Title: Candida albicans OFR1 Ofr1p [Q5A784]

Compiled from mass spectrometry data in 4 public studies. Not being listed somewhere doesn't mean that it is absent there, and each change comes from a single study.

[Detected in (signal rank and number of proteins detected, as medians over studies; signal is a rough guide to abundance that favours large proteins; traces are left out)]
* cultured cells | rank 480 of 3600 (3 studies, 440 to 1600)
* bone marrow-derived macrophages (Mus musculus with Candida albicans) | rank 3600 of 9300 (1 study)

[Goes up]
* Candida albicans cells | 60 min copper stress vs before copper, wild type | 1.7x (n=2)

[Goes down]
* Candida albicans SC5314 cells | Spider medium vs YNB minimal medium | 2.5x (n=4)